# GlxI – Lactoylglutathione lyase in Zea mays

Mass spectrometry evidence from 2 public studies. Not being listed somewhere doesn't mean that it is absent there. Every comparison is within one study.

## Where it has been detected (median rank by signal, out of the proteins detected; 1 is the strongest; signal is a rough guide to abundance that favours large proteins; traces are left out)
embryo	no. 460 of 1400 (1 study)
callus	no. 610 of 1400 (1 study)
root	no. 1600 of 5200 (1 study)

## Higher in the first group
callus induced from immature embryo (one month) vs immature embryo [callus induced in culture from immature zygotic embryos of maize Tuxpeño VS-535 vs immature zygotic embryos of maize Tuxpeño VS-535]: 2.4× (n=3)
mature embryo vs immature embryo [mature zygotic embryos of maize Tuxpeño VS-535 vs immature zygotic embryos of maize Tuxpeño VS-535]: 3.3× (n=3)